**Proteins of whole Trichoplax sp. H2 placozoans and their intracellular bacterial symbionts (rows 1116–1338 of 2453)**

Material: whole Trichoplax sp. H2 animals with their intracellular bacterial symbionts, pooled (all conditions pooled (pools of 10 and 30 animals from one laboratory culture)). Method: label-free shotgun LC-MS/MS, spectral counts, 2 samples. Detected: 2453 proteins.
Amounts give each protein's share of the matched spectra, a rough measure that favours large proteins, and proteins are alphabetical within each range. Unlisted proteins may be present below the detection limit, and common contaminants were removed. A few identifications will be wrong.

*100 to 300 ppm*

| Symbol | Description |
| --- | --- |
| TRIADDRAFT_1068 | Solute carrier organic anion transporter family member |
| TRIADDRAFT_19124 | Uncharacterized protein |
| TRIADDRAFT_19616 | ADP-ribosylation factor |
| TRIADDRAFT_19721 | Peroxisomal multifunctional enzyme type 2 |
| TRIADDRAFT_20368 | dynamin GTPase |
| TRIADDRAFT_20959 | TCTP domain-containing protein |
| TRIADDRAFT_21084 | Superoxide dismutase |
| TRIADDRAFT_21648 | Peptidyl-prolyl cis-trans isomerase |
| TRIADDRAFT_21754 | GrpE protein homolog |
| TRIADDRAFT_22566 | Vacuolar protein sorting-associated protein 45 |
| TRIADDRAFT_22806 | K Homology domain-containing protein |
| TRIADDRAFT_23922 | Eukaryotic translation initiation factor 2 subunit 2 |
| TRIADDRAFT_24566 | 6-phosphofructo-2-kinase domain-containing protein |
| TRIADDRAFT_25192 | alpha-1,2-Mannosidase |
| TRIADDRAFT_25751 | 2-oxoisovalerate dehydrogenase subunit beta, mitochondrial |
| TRIADDRAFT_27062 | JmjC domain-containing protein |
| TRIADDRAFT_27323 | Thioredoxin domain-containing protein |
| TRIADDRAFT_27621 | WASH complex subunit strumpellin |
| TRIADDRAFT_2796 | Nuclear respiratory factor 1 NLS/DNA-binding dimerisation domain-containing protein |
| TRIADDRAFT_28370 | ENTH domain-containing protein |
| TRIADDRAFT_28604 | U2A'/phosphoprotein 32 family A C-terminal domain-containing protein |
| TRIADDRAFT_29233 | Ras-related protein Rab-35 |
| TRIADDRAFT_30108 | Argininosuccinate lyase |
| TRIADDRAFT_31147 | dolichyl-diphosphooligosaccharide--protein glycotransferase |
| TRIADDRAFT_31791 | Cytoplasmic FMR1-interacting protein |
| TRIADDRAFT_32481 | Nucleosome assembly protein 1-like 4 |
| TRIADDRAFT_33326 | ENTH domain-containing protein |
| TRIADDRAFT_33394 | PH domain-containing protein |
| TRIADDRAFT_33686 | Glycine--tRNA ligase |
| TRIADDRAFT_33724 | Glucosamine-6-phosphate isomerase |
| TRIADDRAFT_33900 | Short/branched chain specific acyl-CoA dehydrogenase, mitochondrial |
| TRIADDRAFT_36208 | SEC7 domain-containing protein |
| TRIADDRAFT_37504 | 6-phosphofructo-2-kinase domain-containing protein |
| TRIADDRAFT_37963 | Eukaryotic translation initiation factor 3 subunit H |
| TRIADDRAFT_37989 | Prolyl endopeptidase |
| TRIADDRAFT_38448 | Temptin Cys/Cys disulfide domain-containing protein |
| TRIADDRAFT_49700 | non-specific serine/threonine protein kinase |
| TRIADDRAFT_50199 | Ubiquitin-like protein NEDD8 |
| TRIADDRAFT_50201 | non-specific serine/threonine protein kinase |
| TRIADDRAFT_50410 | RNA helicase |
| TRIADDRAFT_50452 | MHD domain-containing protein |
| TRIADDRAFT_50465 | Proteasome subunit beta |
| TRIADDRAFT_50482 | non-specific protein-tyrosine kinase |
| TRIADDRAFT_50530 | Ubiquitin carboxyl-terminal hydrolase |
| TRIADDRAFT_50671 | Replication protein A subunit |
| TRIADDRAFT_50797 | Guanine nucleotide-binding protein G(I) subunit alpha |
| TRIADDRAFT_51152 | Multidrug resistance-associated protein 1 |
| TRIADDRAFT_51163 | Echinoderm microtubule-associated protein-like 6 |
| TRIADDRAFT_51268 | N-acetyltransferase domain-containing protein |
| TRIADDRAFT_51354 | FAM21/CAPZIP domain-containing protein |
| TRIADDRAFT_51543 | Pentatricopeptide repeat-containing protein-mitochondrial domain-containing protein |
| TRIADDRAFT_51643 | SCP domain-containing protein |
| TRIADDRAFT_51837 | U1 small nuclear ribonucleoprotein 70 kDa |
| TRIADDRAFT_52755 | Uncharacterized protein |
| TRIADDRAFT_52896 | Uncharacterized protein |
| TRIADDRAFT_53313 | EF-hand domain-containing protein |
| TRIADDRAFT_53397 | peptidylprolyl isomerase |
| TRIADDRAFT_53754 | Cilia- and flagella-associated protein 52 |
| TRIADDRAFT_54292 | Uncharacterized protein |
| TRIADDRAFT_54908 | Integrin alpha-2 domain-containing protein |
| TRIADDRAFT_54930 | Amine oxidase domain-containing protein |
| TRIADDRAFT_55006 | PAT complex subunit CCDC47 |
| TRIADDRAFT_55191 | Cilia- and flagella-associated protein 91 |
| TRIADDRAFT_55364 | AB hydrolase-1 domain-containing protein |
| TRIADDRAFT_55770 | Septin |
| TRIADDRAFT_56432 | FGFR1 oncogene partner (FOP) N-terminal dimerisation domain-containing protein |
| TRIADDRAFT_56499 | SH3 domain-containing protein |
| TRIADDRAFT_57123 | SAM domain-containing protein |
| TRIADDRAFT_58007 | Glutathione transferase |
| TRIADDRAFT_58059 | Death domain-containing protein |
| TRIADDRAFT_58513 | Vinculin |
| TRIADDRAFT_58826 | S-methyl-5'-thioadenosine phosphorylase |
| TRIADDRAFT_58856 | Epidermal growth factor receptor substrate 15-like 1 |
| TRIADDRAFT_58895 | MIF4G domain-containing protein |
| TRIADDRAFT_59012 | G protein-coupled receptor kinase |
| TRIADDRAFT_59044 | Uncharacterized protein |
| TRIADDRAFT_59245 | GST C-terminal domain-containing protein |
| TRIADDRAFT_59473 | MAM domain-containing protein |
| TRIADDRAFT_59584 | Death domain-containing protein |
| TRIADDRAFT_59780 | Glycine N-methyltransferase |
| TRIADDRAFT_60231 | Uncharacterized protein |
| TRIADDRAFT_60265 | Alpha-mannosidase |
| TRIADDRAFT_60356 | Uncharacterized protein |
| TRIADDRAFT_60846 | Uncharacterized protein |
| TRIADDRAFT_62743 | AB hydrolase-1 domain-containing protein |
| TRIADDRAFT_63141 | Protein transport protein Sec61 subunit gamma |
| TRIADDRAFT_63308 | lactoylglutathione lyase |
| TRIADDRAFT_63329 | glutaryl-CoA dehydrogenase (ETF) |
| TRIADDRAFT_63785 | DUF4440 domain-containing protein |
| TRIADDRAFT_63884 | Glutathione peroxidase |
| TRIADDRAFT_63890 | Alpha-mannosidase |
| TRIADDRAFT_64061 | Lipase domain-containing protein |
| TRIADDRAFT_64074 | ATP synthase F(1) complex subunit delta, mitochondrial |
| TRIADDRAFT_64077 | Phosphatidic acid phosphatase type 2/haloperoxidase domain-containing protein |
| TRIADDRAFT_64079 | Uncharacterized protein |

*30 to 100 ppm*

| Gene | Protein name |
| --- | --- |
| FAM62 | FAM62 |
| TRIADDRAFT_1215 | Uncharacterized protein |
| TRIADDRAFT_13274 | PDZ domain-containing protein |
| TRIADDRAFT_18324 | DNA damage-binding protein 1 |
| TRIADDRAFT_18552 | Luciferin 4-monooxygenase |
| TRIADDRAFT_19407 | Peptidase M20 domain-containing protein 2 |
| TRIADDRAFT_19817 | Methanethiol oxidase |
| TRIADDRAFT_19929 | Luciferin 4-monooxygenase |
| TRIADDRAFT_20474 | CSD domain-containing protein |
| TRIADDRAFT_20682 | Serine hydroxymethyltransferase |
| TRIADDRAFT_21030 | Uncharacterized protein |
| TRIADDRAFT_21553 | Calcineurin-like phosphoesterase domain-containing protein |
| TRIADDRAFT_21587 | Selenoprotein O |
| TRIADDRAFT_21611 | PX domain-containing protein |
| TRIADDRAFT_21918 | Src substrate cortactin |
| TRIADDRAFT_22484 | Uncharacterized protein |
| TRIADDRAFT_22815 | Signal recognition particle 19 kDa protein |
| TRIADDRAFT_23051 | Rab-like protein 2A |
| TRIADDRAFT_23270 | Isocitrate dehydrogenase |
| TRIADDRAFT_23475 | Dynein axonemal heavy chain 2 |
| TRIADDRAFT_24195 | Intraflagellar transport protein 172 homolog |
| TRIADDRAFT_24205 | Phospholipid scramblase |
| TRIADDRAFT_24458 | EF-hand domain-containing protein |
| TRIADDRAFT_26327 | Protein phosphatase 1 regulatory subunit 7 |
| TRIADDRAFT_26755 | AAA+ ATPase domain-containing protein |
| TRIADDRAFT_27098 | Cytidine deaminase |
| TRIADDRAFT_27264 | Serine/threonine protein phosphatase 2A regulatory subunit |
| TRIADDRAFT_27353 | phenylalanine--tRNA ligase |
| TRIADDRAFT_27868 | Uncharacterized protein |
| TRIADDRAFT_28339 | Cyclic nucleotide-binding domain-containing protein |
| TRIADDRAFT_28580 | 3-oxoacyl-[acyl-carrier-protein] reductase |
| TRIADDRAFT_28936 | Galactose mutarotase |
| TRIADDRAFT_30173 | polynucleotide adenylyltransferase |
| TRIADDRAFT_30752 | Calcyclin-binding protein |
| TRIADDRAFT_31258 | Uncharacterized protein |
| TRIADDRAFT_31810 | Very long-chain specific acyl-CoA dehydrogenase, mitochondrial |
| TRIADDRAFT_32085 | Carboxylesterase type B domain-containing protein |
| TRIADDRAFT_32870 | Transcription elongation factor SPT5 |
| TRIADDRAFT_33595 | DUF3456 domain-containing protein |
| TRIADDRAFT_33849 | Gamma-butyrobetaine dioxygenase |
| TRIADDRAFT_37144 | alpha-L-fucosidase |
| TRIADDRAFT_37324 | Thioredoxin domain-containing protein |
| TRIADDRAFT_37956 | Elongin-C |
| TRIADDRAFT_38015 | Small nuclear ribonucleoprotein G |
| TRIADDRAFT_49563 | Complex I-49kD |
| TRIADDRAFT_49781 | Nuclear pore protein |
| TRIADDRAFT_50086 | CBS domain-containing protein |
| TRIADDRAFT_50159 | Twinfilin |
| TRIADDRAFT_50560 | Kinesin motor domain-containing protein |
| TRIADDRAFT_50647 | Lissencephaly-1 homolog |
| TRIADDRAFT_5066 | Ubiquinone biosynthesis protein |
| TRIADDRAFT_50780 | (S)-2-hydroxy-acid oxidase |
| TRIADDRAFT_51016 | SKI-interacting protein SKIP SNW domain-containing protein |
| TRIADDRAFT_51380 | Mitochondrial import receptor subunit TOM40 homolog |
| TRIADDRAFT_51942 | EF-hand domain-containing protein |
| TRIADDRAFT_51952 | N-acetylgalactosamine kinase |
| TRIADDRAFT_52067 | Sorting nexin |
| TRIADDRAFT_53112 | Uncharacterized protein |
| TRIADDRAFT_53145 | Ion transport domain-containing protein |
| TRIADDRAFT_53180 | Cell division control protein 73 C-terminal domain-containing protein |
| TRIADDRAFT_53595 | Annexin |
| TRIADDRAFT_53763 | Tr-type G domain-containing protein |
| TRIADDRAFT_54215 | Cytochrome P450 |
| TRIADDRAFT_54467 | Ubiquitin-like modifier-activating enzyme 5 |
| TRIADDRAFT_54772 | Importin N-terminal domain-containing protein |
| TRIADDRAFT_54892 | Dynactin subunit 2 |
| TRIADDRAFT_55382 | Uncharacterized protein |
| TRIADDRAFT_55528 | Programmed cell death protein 5 |
| TRIADDRAFT_55706 | Proteasome subunit beta |
| TRIADDRAFT_56209 | Cytochrome P450 |
| TRIADDRAFT_56411 | Uncharacterized protein |
| TRIADDRAFT_56726 | Proteasome assembly chaperone 1 |
| TRIADDRAFT_56890 | Histone deacetylase domain-containing protein |
| TRIADDRAFT_57022 | ACB domain-containing protein |
| TRIADDRAFT_57130 | WH1 domain-containing protein |
| TRIADDRAFT_57212 | Coiled-coil domain-containing protein 170 |
| TRIADDRAFT_57289 | Retinol dehydrogenase 14 |
| TRIADDRAFT_57462 | Serine/threonine-protein kinase TOR |
| TRIADDRAFT_57487 | Prolyl 4-hydroxylase alpha subunit Fe(2+) 2OG dioxygenase domain-containing protein |
| TRIADDRAFT_57541 | GYF domain-containing protein |
| TRIADDRAFT_57725 | Peroxisomal membrane protein PEX14 |
| TRIADDRAFT_57838 | Protein kinase domain-containing protein |
| TRIADDRAFT_58027 | BTB domain-containing protein |
| TRIADDRAFT_58259 | Chitin-binding type-4 domain-containing protein |
| TRIADDRAFT_58441 | Sepiapterin reductase |
| TRIADDRAFT_58512 | DNA-directed RNA polymerase subunit beta |
| TRIADDRAFT_58607 | Prominin-1 |
| TRIADDRAFT_58640 | Sfi1 spindle body domain-containing protein |
| TRIADDRAFT_58731 | Polysaccharide biosynthesis domain-containing protein |
| TRIADDRAFT_58883 | PID domain-containing protein |
| TRIADDRAFT_59574 | CARD domain-containing protein |
| TRIADDRAFT_59582 | TIR domain-containing protein |
| TRIADDRAFT_59873 | Uncharacterized protein |
| TRIADDRAFT_60012 | Uncharacterized protein |
| TRIADDRAFT_60017 | Nuclear protein MDM1 |
| TRIADDRAFT_60257 | Sel1 repeat family protein |
| TRIADDRAFT_60934 | Methyltransferase type 11 domain-containing protein |
| TRIADDRAFT_61073 | Acyl-coenzyme A oxidase |
| TRIADDRAFT_61143 | Methyltransferase type 11 domain-containing protein |
| TRIADDRAFT_61212 | ADF-H domain-containing protein |
| TRIADDRAFT_61353 | Methyltransferase type 11 domain-containing protein |
| TRIADDRAFT_61546 | Eukaryotic translation initiation factor 5B |
| TRIADDRAFT_61750 | RNA helicase |
| TRIADDRAFT_61805 | WH2 domain-containing protein |
| TRIADDRAFT_61842 | Single-stranded DNA-binding protein |
| TRIADDRAFT_62077 | UDP-glucuronosyltransferase |
| TRIADDRAFT_62108 | Rho guanine nucleotide exchange factor 11 |
| TRIADDRAFT_62202 | Pericentriolar material 1 protein C-terminal domain-containing protein |
| TRIADDRAFT_62357 | Glutathione S-transferase omega |
| TRIADDRAFT_62794 | Methyltransferase domain-containing protein |
| TRIADDRAFT_63107 | Uncharacterized protein |
| TRIADDRAFT_63173 | Vacuolar protein sorting-associated protein 26 |
| TRIADDRAFT_63201 | vesicle-fusing ATPase |
| TRIADDRAFT_63244 | Eukaryotic translation initiation factor eIF1 |
| TRIADDRAFT_63457 | Ubiquinol-cytochrome C reductase hinge domain-containing protein |
| TRIADDRAFT_63499 | Uncharacterized protein |
| TRIADDRAFT_63517 | Tetraspanin |
| TRIADDRAFT_63614 | Expressed protein |
| TRIADDRAFT_63656 | IMS import disulfide relay-system CHCH-CHCH-like Cx9C domain-containing protein |
| TRIADDRAFT_63757 | Ubiquilin |
| TRIADDRAFT_63836 | Succinate-semialdehyde dehydrogenase |
| TRIADDRAFT_63837 | DNA replication licensing factor MCM2 |
| TRIADDRAFT_64035 | MRH domain-containing protein |
| TRIADDRAFT_64132 | Succinyl-CoA:3-ketoacid-coenzyme A transferase |
| TRIADDRAFT_64138 | Endonuclease |
| TRIADDRAFT_64199 | Tetraspanin |
| TRIADDRAFT_64242 | Syntaxin-binding protein 4 |
| TRIADDRAFT_64424 | APAF-1 helical domain-containing protein |